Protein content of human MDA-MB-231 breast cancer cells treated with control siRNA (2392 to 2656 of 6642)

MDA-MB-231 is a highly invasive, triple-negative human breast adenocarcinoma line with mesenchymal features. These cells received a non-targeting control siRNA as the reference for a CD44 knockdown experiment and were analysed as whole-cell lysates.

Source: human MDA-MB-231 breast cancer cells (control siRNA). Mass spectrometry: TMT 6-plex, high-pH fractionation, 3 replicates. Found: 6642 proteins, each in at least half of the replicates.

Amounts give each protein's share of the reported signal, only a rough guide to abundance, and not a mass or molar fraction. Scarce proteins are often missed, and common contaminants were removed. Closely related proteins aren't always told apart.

CUX1 (Homeobox protein cut-like 1): 81 ppm; M6PR (Cation-dependent mannose-6-phosphate receptor): 81 ppm; DNAJA3 (DnaJ homolog subfamily A member 3, mitochondrial): 81 ppm; BOD1L1 (Biorientation of chromosomes in cell division protein 1-like 1): 81 ppm; EXOC3 (Exocyst complex component 3): 81 ppm; NIP7 (60S ribosome subunit biogenesis protein NIP7 homolog): 81 ppm; NPTN (Neuroplastin): 81 ppm; LGALS3 (Galectin-3): 81 ppm; DERA (Deoxyribose-phosphate aldolase): 81 ppm; STX4 (Syntaxin-4): 81 ppm; PMVK (Phosphomevalonate kinase): 80 ppm; MRPS30 (Large ribosomal subunit protein mL65): 80 ppm; CAMK2D (Calcium/calmodulin-dependent protein kinase type II subunit delta): 80 ppm; STX18 (Syntaxin-18): 80 ppm; MPHOSPH10 (U3 small nucleolar ribonucleoprotein protein MPP10): 80 ppm; GPX1 (Glutathione peroxidase 1): 80 ppm; CEP55 (Centrosomal protein of 55 kDa): 80 ppm.
KIF3B (Kinesin-like protein KIF3B): 80 ppm; PRIM2 (DNA primase large subunit): 80 ppm; LSG1 (Large subunit GTPase 1 homolog): 80 ppm; CLPTM1L (Lipid scramblase CLPTM1L): 80 ppm; MECP2 (Methyl-CpG-binding protein 2): 80 ppm; ACBD3 (Golgi resident protein GCP60): 80 ppm; NDUFS2 (NADH dehydrogenase [ubiquinone] iron-sulfur protein 2, mitochondrial): 79 ppm; HMGB3 (High mobility group protein B3): 79 ppm; ARF5 (ADP-ribosylation factor 5): 79 ppm; NSA2 (Ribosome biogenesis protein NSA2 homolog): 79 ppm; AATF (Protein AATF): 79 ppm; SMAD3 (Mothers against decapentaplegic homolog 3): 79 ppm; RP2 (Protein XRP2): 79 ppm; VPS50 (Syndetin): 79 ppm; FIS1 (Mitochondrial fission 1 protein): 79 ppm; POLR2H (DNA-directed RNA polymerases I, II, and III subunit RPABC3): 79 ppm; PARD6B (Partitioning defective 6 homolog beta): 79 ppm.
EMG1 (Ribosomal RNA small subunit methyltransferase NEP1): 79 ppm; IWS1 (Protein IWS1 homolog): 78 ppm; RNPS1 (RNA-binding protein with serine-rich domain 1): 78 ppm; UTP11 (Probable U3 small nucleolar RNA-associated protein 11): 78 ppm; NRP1 (Neuropilin-1): 78 ppm; TRA2A (Transformer-2 protein homolog alpha): 78 ppm; THUMPD3 (tRNA (guanine(6)-N(2))-methyltransferase THUMP3): 78 ppm; YTHDF2 (YTH domain-containing family protein 2): 78 ppm; UBE2H (Ubiquitin-conjugating enzyme E2 H): 78 ppm; PHIP (PH-interacting protein): 78 ppm; TRIM32 (E3 ubiquitin-protein ligase TRIM32): 78 ppm; MTRR (Methionine synthase reductase): 78 ppm; GNPNAT1 (Glucosamine 6-phosphate N-acetyltransferase): 78 ppm; CHUK (Inhibitor of nuclear factor kappa-B kinase subunit alpha): 78 ppm; AKR7A2 (Aflatoxin B1 aldehyde reductase member 2): 78 ppm; WDR18 (WD repeat-containing protein 18): 78 ppm; RAB22A (Ras-related protein Rab-22A): 78 ppm.
MORF4L1 (Mortality factor 4-like protein 1): 78 ppm; FKBP2 (Peptidyl-prolyl cis-trans isomerase FKBP2): 78 ppm; BRK1 (Protein BRICK1): 78 ppm; TBK1 (Serine/threonine-protein kinase TBK1): 78 ppm; LPP (Lipoma-preferred partner): 78 ppm; NUDCD3 (NudC domain-containing protein 3): 78 ppm; PTRHD1 (Putative peptidyl-tRNA hydrolase PTRHD1): 78 ppm; RABGGTB (Geranylgeranyl transferase type-2 subunit beta): 78 ppm; BLTP3B (Bridge-like lipid transfer protein family member 3B): 78 ppm; LAS1L (Ribosomal biogenesis protein LAS1L): 78 ppm; MALT1 (Mucosa-associated lymphoid tissue lymphoma translocation protein 1): 78 ppm; PPIL3 (Peptidyl-prolyl cis-trans isomerase): 78 ppm; ELP3 (Elongator complex protein 3): 77 ppm; ADD1 (Alpha-adducin): 77 ppm; CHLSN (Protein cholesin): 77 ppm; MTA1 (Metastasis-associated protein MTA1): 77 ppm; HEXIM1 (Protein HEXIM1): 77 ppm.
TP53RK (EKC/KEOPS complex subunit TP53RK): 77 ppm; DNAJC10 (DnaJ homolog subfamily C member 10): 77 ppm; NRBP1 (Nuclear receptor-binding protein): 77 ppm; MORC3 (MORC family CW-type zinc finger protein 3): 77 ppm; NHP2 (H/ACA ribonucleoprotein complex subunit 2): 77 ppm; AK6 (Adenylate kinase isoenzyme 6): 77 ppm; CFAP20 (Cilia- and flagella-associated protein 20): 77 ppm; SIL1 (Nucleotide exchange factor SIL1): 77 ppm; ORC4 (Origin recognition complex subunit 4): 77 ppm; NOL8 (Nucleolar protein 8): 76 ppm; GALK1 (Galactokinase): 76 ppm; CASP6 (Caspase-6): 76 ppm; ATP5IF1 (ATPase inhibitor, mitochondrial): 76 ppm; GBA1 (Lysosomal acid glucosylceramidase): 76 ppm; ERCC3 (General transcription and DNA repair factor IIH helicase/translocase subunit XPB): 76 ppm; SUPV3L1 (ATP-dependent RNA helicase SUPV3L1, mitochondrial): 76 ppm; UPP1 (Uridine phosphorylase 1): 76 ppm.
ACAA1 (3-ketoacyl-CoA thiolase, peroxisomal): 76 ppm; SNX9 (Sorting nexin-9): 76 ppm; PPP1R10 (Serine/threonine-protein phosphatase 1 regulatory subunit 10): 76 ppm; SMG8 (Nonsense-mediated mRNA decay factor SMG8): 76 ppm; DNAJB4 (DnaJ homolog subfamily B member 4): 76 ppm; MAGT1 (Magnesium transporter protein 1): 76 ppm; TAP2 (Antigen peptide transporter 2): 76 ppm; RWDD1 (RWD domain-containing protein 1): 76 ppm; OXCT1 (Succinyl-CoA:3-ketoacid coenzyme A transferase 1, mitochondrial): 76 ppm; TNPO2 (Transportin-2): 76 ppm; ABHD12 (Lysophosphatidylserine lipase ABHD12): 76 ppm; VPS53 (Vacuolar protein sorting-associated protein 53 homolog): 76 ppm; SMARCE1 (SWI/SNF-related matrix-associated actin-dependent regulator of chromatin subfamily E member 1): 76 ppm; APOOL (MICOS complex subunit MIC27): 76 ppm; SKIC8 (Superkiller complex protein 8): 76 ppm; MST4 (Serine/threonine-protein kinase MST4): 76 ppm; HINT2 (Adenosine 5'-monophosphoramidase HINT2): 76 ppm.
SCPEP1 (Retinoid-inducible serine carboxypeptidase): 76 ppm; NEDD1 (Protein NEDD1): 76 ppm; PDCD6 (Programmed cell death protein 6): 76 ppm; SMAP (Small acidic protein): 75 ppm; SAA1 (Serum amyloid A-1 protein): 75 ppm; TMEM109 (Voltage-gated monoatomic cation channel TMEM109): 75 ppm; SNX27 (Sorting nexin-27): 75 ppm; HOOK3 (Protein Hook homolog 3): 75 ppm; SPAG1 (Sperm-associated antigen 1): 75 ppm; SEL1L (Protein sel-1 homolog 1): 75 ppm; GNPAT (Dihydroxyacetone phosphate acyltransferase): 75 ppm; OAS3 (2'-5'-oligoadenylate synthase 3): 75 ppm; DDX31 (ATP-dependent DNA helicase DDX31): 75 ppm; NSD2 (Histone-lysine N-methyltransferase NSD2): 75 ppm; VPS4A (Vacuolar protein sorting-associated protein 4A): 75 ppm; DCAF1 (DDB1- and CUL4-associated factor 1): 75 ppm; RRAGC (Ras-related GTP-binding protein C): 75 ppm.
ATP6V1D (V-type proton ATPase subunit D): 75 ppm; MRPS15 (Small ribosomal subunit protein uS15m): 75 ppm; KIF3A (Kinesin-like protein KIF3A): 75 ppm; WASHC2A (WASH complex subunit 2A): 75 ppm; CZIB (CXXC motif containing zinc binding protein): 75 ppm; WTAP (Pre-mRNA-splicing regulator WTAP): 75 ppm; NTMT1 (N-terminal Xaa-Pro-Lys N-methyltransferase 1): 75 ppm; TRMT1L (tRNA (guanine(27)-N(2))-dimethyltransferase): 75 ppm; GPATCH4 (G patch domain-containing protein 4): 75 ppm; UTP25 (U3 small nucleolar RNA-associated protein 25 homolog): 75 ppm; RTN3 (Reticulon-3): 75 ppm; IMPDH1 (Inosine-5'-monophosphate dehydrogenase 1): 75 ppm; LZIC (Protein LZIC): 75 ppm; MRPL40 (Large ribosomal subunit protein mL40): 75 ppm; TSFM (Elongation factor Ts, mitochondrial): 75 ppm; MAP7D3 (MAP7 domain-containing protein 3): 74 ppm; LRRC8A (Volume-regulated anion channel subunit LRRC8A): 74 ppm.
FOXRED1 (FAD-dependent oxidoreductase domain-containing protein 1): 74 ppm; USP36 (Ubiquitin carboxyl-terminal hydrolase 36): 74 ppm; CISD2 (CDGSH iron-sulfur domain-containing protein 2): 74 ppm; IVD (Isovaleryl-CoA dehydrogenase, mitochondrial): 74 ppm; EDC3 (Enhancer of mRNA-decapping protein 3): 74 ppm; GPX4 (Phospholipid hydroperoxide glutathione peroxidase, mitochondrial): 74 ppm; TEX264 (Testis-expressed protein 264): 74 ppm; GMPPA (Mannose-1-phosphate guanylyltransferase regulatory subunit alpha): 74 ppm; PMM2 (Phosphomannomutase 2): 74 ppm; AIFM2 (Ferroptosis suppressor protein 1): 74 ppm; HIBADH (3-hydroxyisobutyrate dehydrogenase, mitochondrial): 74 ppm; EIF1 (Eukaryotic translation initiation factor 1): 74 ppm; CRYZ (Quinone oxidoreductase): 74 ppm; LNPK (Endoplasmic reticulum junction formation protein lunapark): 74 ppm; MRPL24 (Large ribosomal subunit protein uL24m): 74 ppm; SHCBP1 (SHC SH2 domain-binding protein 1): 74 ppm; MRPL3 (39S ribosomal protein L3, mitochondrial): 74 ppm.
GTPBP1 (GTP-binding protein 1): 74 ppm; CPSF3 (Cleavage and polyadenylation specificity factor subunit 3): 74 ppm; SMTN (Smoothelin): 74 ppm; PRXL2A (Peroxiredoxin-like 2A): 73 ppm; CCDC22 (Coiled-coil domain-containing protein 22): 73 ppm; NDUFAF4 (NADH dehydrogenase [ubiquinone] 1 alpha subcomplex assembly factor 4): 73 ppm; ATP5PB (ATP synthase peripheral stalk subunit b, mitochondrial): 73 ppm; SCYL2 (SCY1-like protein 2): 73 ppm; ZC3H4 (Zinc finger CCCH domain-containing protein 4): 73 ppm; CBX1 (Chromobox protein homolog 1): 73 ppm; CDKAL1 (Threonylcarbamoyladenosine tRNA methylthiotransferase): 73 ppm; RIGI (Antiviral innate immune response receptor RIG-I): 73 ppm; NEK7 (Serine/threonine-protein kinase Nek7): 73 ppm; PPM1F (Protein phosphatase 1F): 73 ppm; LACTB2 (Endoribonuclease LACTB2): 73 ppm; NFS1 (Cysteine desulfurase): 73 ppm; TRAPPC8 (Trafficking protein particle complex subunit 8): 73 ppm.
MAVS (Mitochondrial antiviral-signaling protein): 73 ppm; WDR46 (WD repeat-containing protein 46): 73 ppm; PPAN (Suppressor of SWI4 1 homolog): 73 ppm; PRIM1 (DNA primase small subunit): 73 ppm; CSTF1 (Cleavage stimulation factor subunit 1): 73 ppm; RBMS1 (RNA-binding motif, single-stranded-interacting protein 1): 73 ppm; GPATCH8 (G patch domain-containing protein 8): 73 ppm; RAB23 (Ras-related protein Rab-23): 73 ppm; PDP1 ([Pyruvate dehydrogenase [acetyl-transferring]]-phosphatase 1, mitochondrial): 73 ppm; PALS2 (Protein PALS2): 73 ppm; ANO10 (Anoctamin-10): 72 ppm; SH2D4A (SH2 domain-containing protein 4A): 72 ppm; XRCC1 (DNA repair protein XRCC1): 72 ppm; IMP3 (U3 small nucleolar ribonucleoprotein protein IMP3): 72 ppm; NUDT19 (Acyl-coenzyme A diphosphatase NUDT19): 72 ppm; NEK9 (Serine/threonine-protein kinase Nek9): 72 ppm; PIP4K2A (Phosphatidylinositol 5-phosphate 4-kinase type-2 alpha): 72 ppm.
ATAD1 (Outer mitochondrial transmembrane helix translocase): 72 ppm; PVR (Poliovirus receptor): 72 ppm; PURA (Transcriptional activator protein Pur-alpha): 72 ppm; IKBKG (NF-kappa-B essential modulator): 72 ppm; MRPL49 (Large ribosomal subunit protein mL49): 72 ppm; INCENP (Inner centromere protein): 72 ppm; EXOSC6 (Exosome complex component MTR3): 72 ppm; SRSF6 (Serine/arginine-rich splicing factor 6): 72 ppm; TBC1D23 (TBC1 domain family member 23): 72 ppm; HZGJ (Dynein axonemal assembly factor 10): 72 ppm; NDUFAB1 (Acyl carrier protein, mitochondrial): 72 ppm; BID (BH3-interacting domain death agonist): 72 ppm; ABI1 (Abl interactor 1): 72 ppm; ADAM10 (Disintegrin and metalloproteinase domain-containing protein 10): 72 ppm; PELO (Protein pelota homolog): 72 ppm; CA13 (Carbonic anhydrase 13): 72 ppm; RPL7L1 (Ribosomal protein uL30-like): 72 ppm.
COX6B1 (Cytochrome c oxidase subunit 6B1): 72 ppm; METTL13 (eEF1A lysine and N-terminal methyltransferase): 71 ppm; PTPRF (Receptor-type tyrosine-protein phosphatase F): 71 ppm; HIP1 (Huntingtin-interacting protein 1): 71 ppm; ENAH (Protein enabled homolog): 71 ppm; PIK3C3 (Phosphatidylinositol 3-kinase catalytic subunit type 3): 71 ppm; PXK (PX domain-containing protein kinase-like protein): 71 ppm; MRPL50 (Large ribosomal subunit protein mL50): 71 ppm; EXOSC8 (Exosome complex component RRP43): 71 ppm; ATOX1 (Copper transport protein ATOX1): 71 ppm; UBFD1 (Ubiquitin domain-containing protein UBFD1): 71 ppm; PI4KA (Phosphatidylinositol 4-kinase alpha): 71 ppm; FKBP9 (Peptidyl-prolyl cis-trans isomerase FKBP9): 71 ppm; STK38 (Serine/threonine-protein kinase 38): 71 ppm; NUP43 (Nucleoporin Nup43): 71 ppm; PPP1R14B (Protein phosphatase 1 regulatory subunit 14B): 71 ppm; CD81 (Tetraspanin): 71 ppm.
MPI (Mannose-6-phosphate isomerase): 71 ppm; CCDC12 (Coiled-coil domain containing 12, isoform CRA_a): 70 ppm; TRMT5 (tRNA (guanine(37)-N(1))-methyltransferase): 70 ppm; MSTO1 (Protein misato homolog 1): 70 ppm; NCDN (Neurochondrin): 70 ppm; TOE1 (Target of EGR1 protein 1): 70 ppm; PHF6 (PHD finger protein 6): 70 ppm; SMAP1 (Stromal membrane-associated protein 1): 70 ppm; TMSB4X (Thymosin beta-4): 70 ppm; NOL7 (U3 small nucleolar RNA-associated protein NOL7): 70 ppm; PPIL4 (Peptidyl-prolyl cis-trans isomerase-like 4): 70 ppm; ASH2L (Set1/Ash2 histone methyltransferase complex subunit ASH2): 70 ppm; DRAP1 (Dr1-associated corepressor): 70 ppm; CRKL (Crk-like protein): 70 ppm; C8orf33 (UPF0488 protein C8orf33): 70 ppm; DDAH2 (Putative hydrolase DDAH2): 70 ppm; SMAD4 (Mothers against decapentaplegic homolog 4): 70 ppm.
CBX5 (Chromobox protein homolog 5): 70 ppm; MICOS13 (MICOS complex subunit MIC13): 70 ppm; HACD3 (Very-long-chain (3R)-3-hydroxyacyl-CoA dehydratase 3): 70 ppm; ADAM15 (Disintegrin and metalloproteinase domain-containing protein 15): 70 ppm; MRRF (Ribosome-recycling factor, mitochondrial): 70 ppm; RPF2 (Ribosome production factor 2 homolog): 70 ppm; BIRC2 (Baculoviral IAP repeat-containing protein 2): 69 ppm; TRAM1 (Translocating chain-associated membrane protein 1): 69 ppm; CSTB (Cystatin-B): 69 ppm; VPS52 (Vacuolar protein sorting-associated protein 52 homolog): 69 ppm; SRP9 (Signal recognition particle 9 kDa protein): 69 ppm; RBM34 (RNA-binding protein 34): 69 ppm; CIRBP (Cold-inducible RNA-binding protein): 69 ppm; POLD2 (DNA polymerase delta subunit 2): 69 ppm; PRNP (Major prion protein): 69 ppm; NDUFA10 (NADH dehydrogenase [ubiquinone] 1 alpha subcomplex subunit 10, mitochondrial): 69 ppm; USP48 (Ubiquitin carboxyl-terminal hydrolase 48): 69 ppm.
ATP6AP1 (V-type proton ATPase subunit S1): 69 ppm; NUP35 (Nucleoporin NUP35): 69 ppm; TNFAIP2 (Tumor necrosis factor alpha-induced protein 2): 69 ppm; TMX2 (Thioredoxin-related transmembrane protein 2): 69 ppm; BCL2L1 (Bcl-2-like protein 1): 69 ppm; CHTOP (Chromatin target of PRMT1 protein): 69 ppm; TMEM214 (Transmembrane protein 214): 69 ppm; WDR33 (pre-mRNA 3' end processing protein WDR33): 69 ppm; AK4 (Adenylate kinase 4, mitochondrial): 69 ppm; MRPS34 (28S ribosomal protein S34, mitochondrial): 69 ppm.